**PEX5L, Peroxisomal biogenesis factor 5 like, Macaca fascicularis**

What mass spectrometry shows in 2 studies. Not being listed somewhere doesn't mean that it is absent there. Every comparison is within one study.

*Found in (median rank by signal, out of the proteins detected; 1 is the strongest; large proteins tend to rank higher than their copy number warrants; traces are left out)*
• cerebral cortex — rank 2200 of 5300 (1 study)
• spinal cord — rank 2400 of 5200 (1 study)

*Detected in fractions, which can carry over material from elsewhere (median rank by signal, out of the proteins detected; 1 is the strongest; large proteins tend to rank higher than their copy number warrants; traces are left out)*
• cerebral cortex, synaptosomes — rank 1400 of 7900 (1 study)